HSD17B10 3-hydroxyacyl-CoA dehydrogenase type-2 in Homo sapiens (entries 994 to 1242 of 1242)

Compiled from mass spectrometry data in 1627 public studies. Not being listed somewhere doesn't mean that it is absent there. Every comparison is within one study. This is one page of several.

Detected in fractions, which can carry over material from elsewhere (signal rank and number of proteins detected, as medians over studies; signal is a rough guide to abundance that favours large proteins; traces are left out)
* neuroblastoma xenograft, plasma membrane [#670 of 4300 (1 study)]
* fibroblasts, nucleus [#840 of 6600 (1 study)]
* MCF-7 cells, extracellular vesicles [#490 of 2100 (1 study)]
* HEK293 cells, exported nanoparticle-condensate complexes [#530 of 2500 (1 study)]
* KG-1a cells, SMA-resistant membranes [#550 of 2700 (1 study)]
* RPMI 8226 cells, cell surface [#570 of 2900 (2 studies, 490 to 660)]
* L363 cells, cell surface [#580 of 3000 (1 study)]
* fibroblasts, nucleus (Homo sapiens with Murine respirovirus) [#880 of 6600 (1 study)]
* KBM-7 cells, chromatin [#610 of 3200 (1 study)]
* NGP cells, plasma membrane [#800 of 5500 (1 study)]
* SH-SY5Y cells, extracellular neuromelanin-like granules [#470 of 1900 (1 study)]
* fetal cortex cerebroids, insoluble extracellular matrix fraction [#550 of 2500 (1 study)]
* NB-EBC1 cells, plasma membrane [#790 of 5000 (1 study)]
* pancreatic cancer cell lines, cell surface [#680 of 3600 (1 study)]
* vascular smooth muscle cells, extracellular vesicles [#710 of 3900 (1 study)]
* white matter, extracellular vesicles [#690 of 3500 (1 study)]
* apoptotic bodies, extracellular vesicles [#570 of 2200 (1 study)]
* PC-3 cells, extracellular vesicles [#720 of 3600 (1 study)]
* brain white matter, myelin [#820 of 4600 (1 study)]
* pancreatic cancer cell lines, nucleus [#640 of 2800 (1 study)]
* MIA PaCa-2 cells, soluble fraction [#550 of 2000 (1 study)]
* brain, sarkosyl-insoluble fraction [#630 of 2500 (1 study)]
* foreskin fibroblasts, cytoplasm [#970 of 5900 (1 study)]
* SH-SY5Y cells, plasma membrane [#870 of 4600 (1 study)]
* hippocampus, lysis buffer extract [#850 of 4300 (1 study)]
* NBL-S cells, plasma membrane [#910 of 4800 (1 study)]
* K562 cells, NP-40-soluble fraction [#970 of 5400 (1 study)]
* AMO-1 cells, cell surface [#680 of 2600 (3 studies, 140 to 760)]
* REH cells, cell surface [#630 of 2300 (1 study)]
* MOLM-13 cells, mitochondria [#610 of 2100 (1 study)]
* ARH-77 cells, cell surface [#670 of 2500 (1 study)]
* plasma cells, cell surface [#840 of 3500 (1 study)]
* cerebral cortex, synaptoneurosomes [#1000 of 5400 (1 study)]
* brain microvascular endothelial cells, extracellular vesicles [#800 of 2900 (1 study)]
* liver, microsomes [#930 of 3800 (1 study)]
* Caco-2 cells, membranes [#770 of 2600 (1 study)]
* KE-37 cells, centrosomes [#860 of 3000 (1 study)]
* NCI-H358 cells in decellularized lung scaffold, extracellular matrix extract (Homo sapiens with Rattus norvegicus) [#860 of 3000 (1 study)]
* Jurkat cells, extracellular vesicles [#1100 of 4600 (1 study)]
* MDA-MB-231 cells, nucleus [#1100 of 4600 (1 study)]
* metastatic melanoma tissue, extracellular vesicles [#1500 of 6000 (1 study)]
* IMR-5 cells, plasma membrane [#1300 of 4500 (1 study)]
* Huh7 cells, cytoplasm [#1500 of 5700 (1 study)]
* retina, RIPA buffer extract [#1300 of 4600 (1 study)]
* naive pluripotent stem cells, chromatin [#1500 of 5600 (1 study)]
* cerebral cortex, microvessels [#1600 of 6100 (1 study)]

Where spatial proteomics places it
* mitochondrion [U2OS cells, NCI-H1975 cells, NCI-H2009 cells, NCI-H727 cells, MRC-5 cells, fibroblasts, HFFF2 cells, liver, HEK293 cells, THP-1 cells, iNeurons, iPSC-CMs, CFBE41o- cells, A549 cells]

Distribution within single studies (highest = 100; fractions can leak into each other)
* hCMEC/D3 cells plasma membrane 100, hCMEC/D3 cells crude membranes 88, HBMEC/ciB cells plasma membrane 48, HBMEC/ciB cells crude membranes 45
* SK-BR-3 cells 100, HCC1569 cells 94, LCC2 cells 81, MCF7 cells 72, down to HCC70 cells 50
* T47D cells 100, HCC1419 cells 95, MCF7 cells 84, BT-20 cells 80, down to HCC1143 cells 46
* HCC2157 cells 100, MDA-MB-453 cells 84, MDA-MB-468 cells 66, SUM185PE cells 62, down to MDA-MB-231 cells 53
* cortical neurons 100, neural progenitor cells 73, induced pluripotent stem cells 30
* hepatocytes 100, Kupffer cells 24, hepatic stellate cells 16, liver sinusoidal endothelial cells 5
* Caki-2 cells 100, ECRF24 cells 68, ACHN cells 58, A-498 cells 53, down to Caki-1 cells 46
* EBV B lymphoblastoid cells cell surface 100, RS4;11 cells cell surface 97, REH cells cell surface 41, TOM-1 cells cell surface 24, down to KOPN-8 cells cell surface 8
* HL-60 cells 100, U-937 cells 86, PL-21 cells 75, SIG-M5 cells 75, down to OCI-AML2 cells 22
* TANOUE cells 100, Kasumi-10 cells 99, MN-60 cells 97, NALM-16 cells 88, down to MOLT-16 cells 42
* TT cells 100, KYSE-270 cells 89, COR-L24 cells 42, SU.86.86 cells 42
* Hs 766T cells 100, PL45 cells 66, AsPC-1 cells 62, MIA PaCa-2 cells 46
* Caco-2 cells membranes 100, SK-BR-3 cells membranes 46, PNT2 cells membranes 23
* fractions of trophectoderm stem cells: nanovesicles 100, whole 75, extracellular vesicles 18
* U2OS cells 100, HEK293T cells 87, RPE1 cells 69, HCT116 cells 54
* SNU-387 cells 100, PLC/PRF/5 cells 97, HuH-1 cells 87, Huh7 cells 80, down to Hep3B cells 32
* MCF7 cells 100, K562 cells 81, NCI-H1975 cells 81, Jurkat cells 75, down to BLM cells 25
* SNU-387 cells 100, PLC/PRF/5 cells 98, HuH-1 cells 88, Huh7 cells 81, down to Hep3B cells 32
* PANC-1 and stellate cell co-culture 100, PANC-1 cells 99, pancreatic stellate cells 48
* OVSAHO cells 100, CaOV3 cells 41, NIH:OVCAR-3 cells 41, KURAMOCHI cells 39, down to ES-2 cells 14
* bone marrow reticulocytes 100
* fractions of neural stem cells: cytosol 100, whole 84, nucleus 28
* T47D cells mitochondria 100, MDA-MB-231 cells mitochondria 30, MCF-12F cells mitochondria 20
* MCF10A cells 100, BT-549 cells 74, MDA-MB-231 cells 44
* fractions of HEK293T cells: whole 100, REEP5-positive ER membrane vesicles 49, microsomes 31
* fractions of HEK293T cells: whole 100, SEC61b-positive ER membrane vesicles 33, microsomes 29
* fractions of MDA-MB-231 cells: motile vesicles 100, blebbisomes 45, large extracellular vesicles 8, small extracellular vesicles 4

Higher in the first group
* 6 Gy irradiation (48 h) vs untreated, in PBRM1 knockout cells — human 1BR3-hTERT immortalized fibroblasts — 1.3× (n=2)
* osteogenic induction for 14 days vs growth medium (day 0), mock control cells — human ASC/TERT1 adipose-derived mesenchymal stem cells carrying an empty vector — 2.1× (n=3)
* osteogenic induction for 14 days vs growth medium (day 0), control shRNA cells — human ASC/TERT1 adipose-derived mesenchymal stem cells carrying a control shRNA vector — 2.4× (n=3)
* adipogenic differentiation (14 days) vs undifferentiated — human bone marrow-derived mesenchymal stromal cells expanded in culture — 1.6× (n=5)
* cortical organoids (IDMA medium) vs undifferentiated iPSCs — 10-week cortical organoids differentiated from human induced pluripotent stem cells vs human induced pluripotent stem cells (UCLiOO017-A-1 line) — 1.8× (n=3)
* cortical organoids (BrainPhys medium) vs undifferentiated iPSCs — 10-week cortical organoids differentiated from human induced pluripotent stem cells vs human induced pluripotent stem cells (UCLiOO017-A-1 line) — 4.3× (n=3)
* 30 days of differentiation vs undifferentiated stem cells — human neocortex-derived neuroepithelial stem cell cultures — 1.6× (n=3)
* 60 days of differentiation vs undifferentiated stem cells — human neocortex-derived neuroepithelial stem cell cultures — 2× (n=3)
* 90 days of differentiation vs undifferentiated stem cells — human neocortex-derived neuroepithelial stem cell cultures — 1.6× (n=3)
* 120 days of differentiation vs undifferentiated stem cells — human neocortex-derived neuroepithelial stem cell cultures — 1.9× (n=2)
* rosiglitazone vs solvent control — adipocytes differentiated in culture from stromal vascular fraction cells of human subcutaneous adipose tissue — 3.1× (n=7)
* STIL vs FOXJ1-negative epithelium — laser-microdissected epithelial cells from human fallopian tube lesions and high-grade serous carcinoma — 1.8× (n=8)
* invasive carcinoma vs FOXJ1-negative epithelium — laser-microdissected epithelial cells from human fallopian tube lesions and high-grade serous carcinoma — 1.6× (n=6)
* MG132 vs DMSO in cysteine-free medium — human HEK293T cells — 1.6× (n=4)
* day 12 of HC3X differentiation vs day 0 undifferentiated — human induced pluripotent stem cells undergoing hepatogenic differentiation — 1.6× (n=4)
* day 20 of HC3X differentiation vs day 0 undifferentiated — human induced pluripotent stem cells undergoing hepatogenic differentiation — 1.7× (n=4)
* HCMV infection (72 h) vs mock, in wild-type cells — human HFF-1 foreskin fibroblasts — 1.5× (n=4)
* HCMV infection (72 h) vs mock, in ZAP knockout cells — human HFF-1 foreskin fibroblasts — 1.7× (n=4)
* narciclasine (24 h) vs DMSO — human HMC3 microglial cells — 1.9× (n=3)
* Torin2 (24 h) vs DMSO — human HMC3 microglial cells — 1.9× (n=3)
* replicative senescent vs proliferative — NP-40-insoluble fraction of human IMR90 lung fibroblasts — 2.1× (n=4)
* replicative senescent vs proliferative, both ATP-supplemented — NP-40-insoluble fraction of human IMR90 lung fibroblasts — 2× (n=4)
* Inflachromene (5 days) vs untreated — proliferative early-passage human IMR90 lung fibroblasts — 1.8× (n=3)
* induced hepatocytes vs iPSCs, both control — induced hepatocytes differentiated from human iPSCs in culture vs human induced pluripotent stem cells — 1.5× (n=5)
* day 4 vs day 0 of neuronal differentiation — H9 human embryonic stem cells differentiating into induced neurons by NGN2 induction — 1.5× (n=2)
* day 6 vs day 0 of neuronal differentiation — H9 human embryonic stem cells differentiating into induced neurons by NGN2 induction — 1.5× (n=2)
* day 8 vs day 0 of neuronal differentiation — H9 human embryonic stem cells differentiating into induced neurons by NGN2 induction — 1.5× (n=2)
* day 10 vs day 0 of neuronal differentiation — H9 human embryonic stem cells differentiating into induced neurons by NGN2 induction — 1.6× (n=2); this study has 5 more such comparisons
* day 40 neurons vs undifferentiated iPSCs — human iPSC-derived NGN2-induced glial-free excitatory neurons (igNeurons) differentiated from iPSCs — 1.7× (n=3)
* day 7 of neuronal induction vs undifferentiated iPSCs — human iPSC-derived cells carrying doxycycline-inducible NGN2, cultured feeder-free — 1.6× (n=3)
* day 14 of neuronal induction vs undifferentiated iPSCs — human iPSC-derived cells carrying doxycycline-inducible NGN2, cultured feeder-free — 2.1× (n=3)
* iPSC 201B7 vs parental dermal fibroblasts — human induced pluripotent stem cells 201B7 vs human dermal fibroblasts HDF1388 in culture — 1.7× (n=3)
* day 60 vs day 5 of maturation, wild type — human iPSC-derived cardiomyocytes — 3.9× (n=3)
* day 60 vs day 5 of maturation, cTnC D65A mutant — human iPSC-derived cardiomyocytes — 1.8× (n=3)
* day 7 of neuronal differentiation vs undifferentiated iPSCs — human KOLF2.1J iPSCs differentiated into neurons in culture — 1.5× (n=5)
* day 10 of neuronal differentiation vs undifferentiated iPSCs — human KOLF2.1J iPSCs differentiated into neurons in culture — 1.8× (n=5)
* day 14 of neuronal differentiation vs undifferentiated iPSCs — human KOLF2.1J iPSCs differentiated into neurons in culture — 1.8× (n=5)
* day 21 of neuronal differentiation vs undifferentiated iPSCs — human KOLF2.1J iPSCs differentiated into neurons in culture — 1.9× (n=5)
* day 28 of neuronal differentiation vs undifferentiated iPSCs — human KOLF2.1J iPSCs differentiated into neurons in culture — 1.6× (n=5)
* day 3 vs day 0 of doxycycline-induced NGN3 differentiation — human NGN3-inducible iPSC-derived neurons (NGN3m line) differentiated in culture — 1.6× (n=3)
* day 5 vs day 0 of doxycycline-induced NGN3 differentiation — human NGN3-inducible iPSC-derived neurons (NGN3m line) differentiated in culture — 3.3× (n=3)
* day 5 vs day 3 of doxycycline-induced NGN3 differentiation — human NGN3-inducible iPSC-derived neurons (NGN3m line) differentiated in culture — 2.1× (n=3)
* day 11 of differentiation vs day 0 iPSCs — human Ff-I01 iPSCs differentiated into hepatocyte-like cells in 2D culture — 1.5× (n=3)
* day 13 of differentiation vs day 0 iPSCs — human Ff-I01 iPSCs differentiated into hepatocyte-like cells in 2D culture — 2.1× (n=3)
* day 17 of differentiation vs day 0 iPSCs — human Ff-I01 iPSCs differentiated into hepatocyte-like cells in 2D culture — 3× (n=2)
* day 21 of differentiation vs day 0 iPSCs — human Ff-I01 iPSCs differentiated into hepatocyte-like cells in 2D culture — 1.6× (n=3)
* imatinib-resistant ImR vs parental K562, both drug-free — human K562 chronic myeloid leukemia cells and their imatinib-resistant derivative ImR — 1.6× (n=4)
* differentiation day 1 (24 h) vs proliferating myoblasts (day -1) — immortalized human KM155C25 skeletal muscle satellite cells — 1.3× (n=3)
* differentiation day 2 (48 h) vs proliferating myoblasts (day -1) — immortalized human KM155C25 skeletal muscle satellite cells — 1.4× (n=3)
* differentiation day 3 (72 h) vs proliferating myoblasts (day -1) — immortalized human KM155C25 skeletal muscle satellite cells — 1.6× (n=3)
* differentiation day 4 (96 h) vs proliferating myoblasts (day -1) — immortalized human KM155C25 skeletal muscle satellite cells — 1.7× (n=3)
* hepatocellular carcinoma vs intrahepatic cholangiocarcinoma on normal liver — fresh-frozen tumour tissue from patients with liver or bile duct cancers — 1.9× (n=6)
* HOTAIRM1 shRNA knockdown vs non-target shRNA — human LN-229 glioblastoma cells stably expressing shRNA — 2× (n=4)
* LNCaP prostate cancer cells vs benign RWPE-1 cells, both in MEM — human LNCaP prostate cancer cells vs human RWPE-1 benign prostate epithelial cells — 1.6× (n=3)
* co-culture with neural progenitor cells vs spheroids alone — human MCF-7 breast cancer cells FACS-sorted from 3D spheroids — 1.5× (n=4)
* formalin-fixed paraffin-embedded vs fresh frozen preservation — WHO grade I meningioma tumour tissue from patients — 1.6× (n=8)
* interferon gamma (M1 polarisation) vs M-CSF-only control — surface proteins of human monocyte-derived macrophages differentiated in culture from CD14+ blood monocytes — 1.6× (n=2)
* IGF1 supplementation vs none, day 9 of differentiation — primary human myotubes differentiated in culture from skeletal muscle myoblasts in serum-free medium — 1.5× (n=4)
* IGF1 supplementation vs none, day 10 of differentiation — primary human myotubes differentiated in culture from skeletal muscle myoblasts in serum-free medium — 1.7× (n=4)
* day 10 vs day 1 of differentiation, without IGF1 — primary human myotubes differentiated in culture from skeletal muscle myoblasts in serum-free medium — 1.7× (n=4)
* day 10 vs day 1 of differentiation, with IGF1 — primary human myotubes differentiated in culture from skeletal muscle myoblasts in serum-free medium — 2.6× (n=4)
* neural progenitor cells vs pluripotent stem cells — neural progenitor cells differentiated from human induced pluripotent stem cells vs human induced pluripotent stem cells — 2× (n=6)
* day 120 vs day 40 in hSYN1::dTomato+ neurons — hSYN1::dTomato-positive cells FACS-sorted from telencephalic organoids grown from human H9 dual reporter stem cells — 1.4× (n=3)
* doxycycline-induced CDS2 knockout vs DMSO vehicle — human OMM2.5 uveal melanoma cells expressing Cas9 with a doxycycline-inducible CDS2 sgRNA — 1.3× (n=3)
* 500 nM brequinar (7 days) vs DMSO — human PaTu-8902 pancreatic cancer cells — 1.5× (n=3)
* 5 uM brequinar (7 days) vs DMSO — human PaTu-8902 pancreatic cancer cells — 1.6× (n=3)
* ZNF217 knockout vs wild type — human RC-K8 lymphoma cell clones — 1.3× (n=4)
* day 8 vs day 0 of neuronal induction, 2D culture — human ReNcell neural stem cells differentiated into neurons — 1.4× (n=2)
* day 18 vs day 0 of neuronal induction, 2D culture — human ReNcell neural stem cells differentiated into neurons — 2.4× (n=2)
* day 3 vs day 0 of neuronal induction, 3D culture — human ReNcell neural stem cells differentiated into neurons — 1.4× (n=2)
* day 8 vs day 0 of neuronal induction, 3D culture — human ReNcell neural stem cells differentiated into neurons — 1.8× (n=2)
* day 18 vs day 0 of neuronal induction, 3D culture — human ReNcell neural stem cells differentiated into neurons — 2× (n=2)
* differentiation for 10 days vs undifferentiated, wild type — human SH-SY5Y neuroblastoma cells — 2.5× (n=3)
* long-term endurance training vs untrained, in men — vastus lateralis skeletal muscle of adult men — 1.3× (n=9)
* long-term endurance training vs untrained, in women — vastus lateralis skeletal muscle of adult women — 1.3× (n=8)
* oxaliplatin vs untreated, both with scramble siRNA — human SW620 colorectal cancer cells — 1.7× (n=3)
* oxaliplatin vs untreated, both with OGT knockdown — human SW620 colorectal cancer cells — 1.8× (n=3)
* semantic dementia vs non-demented controls — laser-microdissected grey matter of temporal cortex from human post-mortem brain — 2.9× (n=22)
* early-onset Alzheimer's disease vs age-matched cognitively unimpaired younger controls — post-mortem middle temporal lobe grey matter from human donors — 2× (n=11)
* late-onset Alzheimer's disease vs age-matched cognitively unimpaired older controls — post-mortem middle temporal lobe grey matter from human donors — 1.5× (n=31)
* MVA infection (12 h) vs mock-infected (12 h) — PMA-differentiated human THP-1 macrophages — 1.4× (n=2)
* MVA infection with cytosine arabinoside (12 h) vs mock-infected (12 h) — PMA-differentiated human THP-1 macrophages — 1.3× (n=2)
* H2O2 (60 min) vs untreated — chromatin fraction of human U2OS cells — 1.6× (n=4)

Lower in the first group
* term vs second trimester gestation — extracellular vesicles isolated from human amniotic fluid — 4× (n=6)
* EBV infection (4 days) vs uninfected — primary B cells isolated from human peripheral blood and cultured — 1.4× (n=3)
* EBV infection (7 days) vs uninfected — primary B cells isolated from human peripheral blood and cultured — 1.5× (n=3)
* EBV infection (14 days) vs uninfected — primary B cells isolated from human peripheral blood and cultured — 1.3× (n=3)
* hESC-macrophage engraftment vs no macrophages, day 3 — engineered cardiac microtissues from human embryonic stem cell-derived cardiomyocytes and fibroblasts — 1.8× (n=7)
* hESC-macrophage engraftment vs no macrophages, day 14 — engineered cardiac microtissues from human embryonic stem cell-derived cardiomyocytes and fibroblasts — 1.9× (n=9)
* HNF4A DNA-binding domain deletion vs wild type, at day 9 — hepatic progenitor cells (day 9 of differentiation) derived from human embryonic stem cells — 1.9× (n=4)
* HNF4A DNA-binding domain deletion vs wild type, at day 16 — immature hepatocytes (day 16 of differentiation) derived from human embryonic stem cells — 1.9× (n=4)
* PSTK knockout vs wild type — human HT-1080 cells — 1.6× (n=5)
* PSTK knockout vs wild type, both treated with BSO — human HT-1080 cells — 1.6× (n=5)
* MYLIP knockdown vs non-targeting control — lysosomes isolated by Lyso-IP from human K562 CRISPRi cells (total lysosomal extract) — 1.4× (n=3)
* chromophobe renal cell carcinoma tumour vs adjacent healthy kidney tissue — adjacent non-tumour kidney tissue from patients with chromophobe renal cell carcinoma — 3.7× (n=10)
* hepatocellular carcinoma tumor vs adjacent non-tumor tissue — liver tissue from patients with hepatocellular carcinoma — 2.1× (n=124)
* hepatocellular carcinoma tumor vs matched adjacent non-tumor tissue — liver tissue of hepatocellular carcinoma patients — 1.9× (n=8)
* lymphocyte-rich hepatocellular carcinoma vs adjacent normal tissue — formalin-fixed paraffin-embedded liver tissue from patients with hepatocellular carcinoma — 1.7× (n=13)
* severe alcohol-related hepatitis vs healthy liver — RIPA-soluble protein fraction of human liver tissue — 2.6× (n=11)
* severe alcohol-related hepatitis vs alcohol-related cirrhosis — RIPA-soluble protein fraction of human liver tissue — 1.7× (n=12)
* severe alcohol-related hepatitis vs healthy liver — RIPA-insoluble protein fraction of human liver tissue — 2.2× (n=11)
* CL1-5 cell line vs CL1-0 cell line — membrane proteins from human lung adenocarcinoma cell lines — 6.2× (n=3)
* M2 macrophages vs monocytes — monocyte-derived myeloid cells from healthy human blood donors vs monocytes from healthy human blood donors — 1.9× (n=3)
* TR-57 (150 nM, 48 h) vs DMSO vehicle — human MDA-MB-231 triple-negative breast cancer cells — 2.4× (n=11)
* MDA-MB-231 triple-negative breast cancer cells vs non-tumorigenic MCF-10A cells — human MDA-MB-231 breast cancer cells vs human MCF-10A breast epithelial cells — 2.2× (n=9)
* pancreatic ductal adenocarcinoma vs normal — formalin-fixed paraffin-embedded pancreas tissue from people — 1.7× (n=9)
* long-term zinc treatment vs untreated — human PC-3 prostate cancer cells — 1.6× (n=3)
* periprosthetic joint infection vs non-infectious arthroplasty failure — sonicate fluid from arthroplasty components removed at revision surgery from people — 1.5× (n=24)
* TNF plus cycloheximide (24 h) vs before treatment — culture supernatant of human THP-1 cells — 3.5× (n=4)
* olaparib vs DMSO, both ARH3 knockout with 90 min H2O2 — chromatin fraction of human U2OS ARH3 knockout cells — 2.5× (n=4)

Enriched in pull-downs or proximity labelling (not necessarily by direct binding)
* anti-PP4C vs IgG, control shRNA — immunoprecipitates from human 59M ovarian cancer cells — quantified only in ctrl PP4C IP (n=3)
* NCAP-GFP-His pull-down vs GFP-His alone, both untreated — anti-His pull-downs from human A549 lung carcinoma cells transfected with GFP-His-tagged constructs — quantified only in NCAP, untreated (n=3)
* biotin vs no biotin in MyrPalm-BirA* cells — streptavidin pull-downs from sucrose-gradient fractions of human cells expressing MyrPalm-BirA* — quantified only in MyrPalm plus biotin (n=3)
* MyrPalm-BirA* with biotin vs non-targeted BirA* — streptavidin pull-downs from sucrose-gradient fractions of human cells expressing MyrPalm-BirA* vs streptavidin pull-downs from sucrose-gradient fractions of human cells expressing BirA* — quantified only in MyrPalm plus biotin (n=2)
* Sid bait pull-down vs resin without bait, untreated cells — Sid-bait resin pull-downs from human cultured cells — quantified only in untreated, Sid (n=3)
* Sid bait pull-down vs resin without bait, monensin-treated cells — Sid-bait resin pull-downs from human cultured cells — 6.3× (n=3)
* BirA-ADAR1 p110 vs BirA-GFP, both poly(I:C) treated — BioID proximity-labeling pull-downs from human Flp-In T-REx 293 cells — quantified only in p110 poly(I:C) (n=3)
* PARP10 pull-down vs control pull-down — His-PARP10 pull-downs from human HCT116 cell lysate — 11× (n=4)
* TOM20-miniTurbo BioID vs CPT1A-miniTurbo BioID control — streptavidin pull-downs of biotinylated proteins from human HCT116 cells expressing endogenous miniTurbo fusions — 4.8× (n=2)
* anti-IGF2BP3 pull-down vs control IgG, DMSO vehicle — anti-IGF2BP3 or control IgG immunoprecipitates from human HCT116 cells — 68× (n=3)
* anti-IGF2BP3 pull-down vs control IgG, tunicamycin — anti-IGF2BP3 or control IgG immunoprecipitates from human HCT116 cells — 57× (n=3)
* anti-IGF2BP3 pull-down with RNase wash vs control IgG, DMSO vehicle — anti-IGF2BP3 or control IgG immunoprecipitates from human HCT116 cells — 55× (n=3)
* PP1alpha pull-down vs GFP alone — Strep-Tactin pull-downs from human HEK293 Flp-In T-REx cells stably expressing Strep-HA tagged bait proteins — 2.9× (n=3)
* One-STrEP-LGP2 pull-down vs One-STrEP-Cherry pull-down — Strep-tag pull-downs from human HEK293 cells — quantified only in LGP2 bait (n=3)
* COX4-FLAG pull-down vs untagged control — anti-FLAG pull-downs from human HEK293 cells — 2.3× (n=3)
* AMP-Rlig1 pull-down vs bead control, menadione-treated cells — pull-downs with recombinant AMP-Rlig1 from lysates of human HEK293 Rlig1-knockout cells vs pull-downs with beads alone from lysates of human HEK293 Rlig1-knockout cells — 3.7× (n=3)
* CPOX-HA pull-down vs mock — anti-HA pull-downs from human HEK293 cells — quantified only in CPOX-HA (n=4)
* GlcNAz labeling vs no GlcNAz — GlcNAz click-chemistry pull-downs from human HEK293T cells — 7.3× (n=3)
* FLAG-SCRIB pull-down vs control pull-down — anti-FLAG pull-downs from human HEK293T cells — 6.6× (n=9)
* anti-FLAG pull-down of cytoplasmic (NES) 3xFLAG-RIPK2 vs IgG control pull-down — immunoprecipitates from RIPK2-knockout human HEK293T cells transfected with RIPK2 constructs — 4.4× (n=4)
* C-terminal BirA-PAX3-FOXO1 proximity labelling vs BirA alone — streptavidin pull-downs of biotinylated proteins from human HEK293T cells — 7× (n=4)
* Strep-tagged ubiquitin pull-down vs empty beads — Strep-Tactin pull-downs from human HEK293T whole cell extract — 2.6× (n=3)
* BioID-Myc-EYA4 pull-down vs BioID-Myc alone — streptavidin pull-downs of biotinylated proteins from human HEK293T cells expressing BioID-Myc constructs — 2.9× (n=4)
* FLAG-YARS1 pull-down vs FLAG tag alone — anti-FLAG pull-downs from human HEK293T cells transfected with FLAG-tagged YARS1 vs anti-FLAG pull-downs from human HEK293T cells transfected with FLAG tag only — 2.7× (n=3)
* HA-NS1 (F103/M106, G184) pull-down vs untransfected control — anti-HA pull-downs from human HEK293T cells — 21× (n=4)
* probe OXS008450 (5 uM) pull-down vs DMSO vehicle — photo-affinity probe pull-downs from human HL-60 cells — quantified only in Probe (n=3)
* anti-NOP14 pull-down vs isotype IgG control, DMSO-treated cells — antibody pull-downs from DSSO-crosslinked human Jurkat cells — 4× (n=4)
* anti-NOP14 pull-down vs isotype IgG control, cells treated with 10 nM vioprolide A — antibody pull-downs from DSSO-crosslinked human Jurkat cells — 6.2× (n=4)
* LOX-BioID pull-down vs control pull-down — streptavidin pull-downs from human MDA-MB-468 cells — 4.5× (n=3)
* STAT1-TurboID vs TurboID-GFP, no IFN-α2 — streptavidin pull-downs of biotinylated proteins from human MRC-5/hTERT lung fibroblasts expressing TurboID fusions — 5.9× (n=3)
* endocytosed biotinylated capture vs control capture, hypoxia — streptavidin pull-downs from patient-derived glioblastoma culture U3017MG — 6.6× (n=3)
* GFP-VPS4a pull-down vs GFP control pull-down — anti-GFP pull-downs from human U2OS cells — 13× (n=3)

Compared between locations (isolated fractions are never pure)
* embryonal carcinoma cells vs foreskin fibroblasts — Homo sapiens — 1.9× higher (n=3)
* late vs early endosomes, infected without amphotericin B — Homo sapiens A549 cells — 1.5× higher (n=3)
* density fraction 7 (mitochondria-enriched EVs) vs fraction 4 (endo-lysosomal-enriched EVs) — extracellular vesicles isolated by density gradient from postmortem brain tissue of individuals with Alzheimer's disease — 4.1× higher (n=8)
* density fraction 8 vs fraction 1 — extracellular vesicles isolated by density gradient from postmortem brain tissue of individuals with Alzheimer's disease — 2.7× higher (n=5)
* membrane/organelle fraction vs cytosol, resting cells — Homo sapiens CD4+ T cells — 6.3× higher (n=3)
* isolated cerebral vessels vs bulk cortical tissue — cortical brain tissue of healthy adult humans — 2.4× higher (n=4)
* nucleus vs cytoplasm in mock-infected cells — Homo sapiens cultured cells — 5.5× lower (n=4)
* foreskin fibroblasts vs HS980 embryonic stem cells — Homo sapiens — 1.5× lower (n=3)
* nuclear vs cytoplasmic fraction, mock-infected — Homo sapiens foreskin fibroblasts — 3.9× lower (n=3)
* tumor cell regions vs cancer-associated fibroblast regions — Homo sapiens — 1.6× higher (n=3)
* HBMEC/ciB vs hCMEC/D3 plasma membrane — Homo sapiens plasma membrane — 2.1× lower (n=3)
* immortalized HCMEC/D3 cells vs primary HBMVEC — Homo sapiens — 1.8× higher (n=3)
* nuclear fraction vs cytoplasmic fraction — Homo sapiens HEK293F cells — 3.8× lower (n=4)
* microsomes vs cell lysate — human HEK293T cells expressing cleavable epitope-tagged REEP5 — 3.3× lower (n=3)
* microsomes vs cell lysate — human HEK293T cells expressing cleavable epitope-tagged SEC61b — 3.5× lower (n=3)
* hepatic stellate cells vs hepatocytes — Homo sapiens — 5.8× lower (n=3)
* HT-29 cells vs iPSCs — Homo sapiens — 1.6× higher (n=3)
* 30,000 g pellet vs 10,000 g pellet — extracellular vesicles from conditioned medium of human Jurkat cells — 2.7× lower (n=3)
* 100,000 g pellet vs 10,000 g pellet — extracellular vesicles from conditioned medium of human Jurkat cells — 5.8× lower (n=3)
* KURAMOCHI vs OVSAHO cells — Homo sapiens — 2.6× lower (n=6)
* liver sinusoidal endothelial cells vs hepatocytes — Homo sapiens — 20× lower (n=3)
* MoVes vs small EVs — extracellular vesicles from human MDA-MB-231 breast cancer cells — 26× higher (n=3)
* nucleus vs whole cell input — human neural stem cells — 3.1× lower (n=4)
* nucleus vs cytosol — human neural stem cells — 3.6× lower (n=4)
* hSYN1::dTomato+ neurons vs SOX2::EGFP+ progenitors at day 60 — Homo sapiens — 1.5× higher (n=3)
* hSYN1::dTomato+ neurons vs SOX2::EGFP+ progenitors at day 90 — Homo sapiens — 1.4× higher (n=3)
* stroma vs tumor epithelium — Homo sapiens — 1.6× lower (n=15)
* subacromial bursa vs supraspinatus tendon — Homo sapiens — 1.6× higher (n=7)
* small extracellular vesicles vs cell lysate — human SW480 colorectal cancer cells — quantified only in SW480 lysate (n=3)
* small membrane-bound remnants vs cell lysate — human SW480 colorectal cancer cells — 6.3× lower (n=3)
* small membrane-bound remnants vs cell lysate — human SW620 colorectal cancer cells — 3.9× lower (n=3)
* extracellular vesicles vs whole cell lysate — Homo sapiens trophectoderm stem cells — 3.4× lower (n=6)
* type 2 vs type 1 fibres, before training — Homo sapiens — 1.6× lower (n=4)